# Zfp638 (Zinc finger protein 638) in Rattus norvegicus

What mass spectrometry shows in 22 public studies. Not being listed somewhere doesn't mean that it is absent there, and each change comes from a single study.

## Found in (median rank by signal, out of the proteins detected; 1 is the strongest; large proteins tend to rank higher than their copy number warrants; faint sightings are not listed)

  R28 cells | no. 180 of 4200 (1 study)
  heart primordium | no. 860 of 7200 (1 study)
  primitive heart tube | no. 1100 of 7100 (1 study)
  neurointermediate lobe of pituitary | no. 1600 of 7400 (2 studies, 1500 to 1800)
  cardiomyocytes | no. 1500 of 5500 (1 study)
  INS-1 cells | no. 1500 of 5000 (1 study)
  frontal cortex | no. 2000 of 6700 (1 study)
  INS-1E cells | no. 2600 of 10000 (1 study)
  spermatocytes | no. 1800 of 4300 (1 study)
  spermatids | no. 1900 of 4200 (1 study)
  heart | no. 2600 of 6700 (1 study)
  NR8383 cells | no. 2500 of 6000 (1 study)
  cortical neurons | no. 2200 of 4700 (1 study)
  hippocampus | no. 2900 of 7300 (2 studies, 2400 to 3400)
  thymus | no. 2300 of 3800 (1 study)
  atrial cardiomyocytes | no. 2500 of 4400 (1 study)
  cerebellum molecular layer | no. 2900 of 5100 (1 study)
  testis | no. 3100 of 5600 (1 study)
  Sertoli cells | no. 2800 of 4400 (1 study)
  bone marrow mesenchymal stromal cells | no. 4000 of 7300 (1 study)
  liver | no. 3600 of 5900 (2 studies, 2400 to 4700)
  cerebellar white matter | no. 3400 of 4900 (1 study)
  cultured neuronal cells | no. 3900 of 6300 (1 study)

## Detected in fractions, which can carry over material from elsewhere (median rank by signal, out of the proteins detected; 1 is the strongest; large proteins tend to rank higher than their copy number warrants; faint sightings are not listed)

  INS-1E cells, nucleus | no. 520 of 9300 (1 study)
  INS-1E cells, membranes | no. 2300 of 9300 (1 study)

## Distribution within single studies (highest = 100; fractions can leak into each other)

  fractions of INS-1E cells: nucleus 100, membranes 9, whole 8, cytoplasm 1

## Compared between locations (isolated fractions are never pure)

  cytoplasm vs total lysate — Rattus norvegicus INS-1E cells — 12-fold lower (n=3)
  nucleus vs total lysate — Rattus norvegicus INS-1E cells — 12-fold higher (n=3)